# EPS8 – Epidermal growth factor receptor pathway substrate 8, Gallus gallus

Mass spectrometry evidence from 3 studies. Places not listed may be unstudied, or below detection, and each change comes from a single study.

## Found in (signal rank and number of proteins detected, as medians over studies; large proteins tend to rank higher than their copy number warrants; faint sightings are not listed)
brain	rank 1900 of 6300 (1 study)
bursa of Fabricius (Gallus gallus with Reticuloendotheliosis virus)	rank 3100 of 5600 (1 study)

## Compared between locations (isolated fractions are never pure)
Gallus gallus embryo cells | migrasomes (collagen) vs cell body | 1.4× lower (n=3)
Gallus gallus embryo cells | migrasomes (trypsin) vs cell body | 1.7× lower (n=2)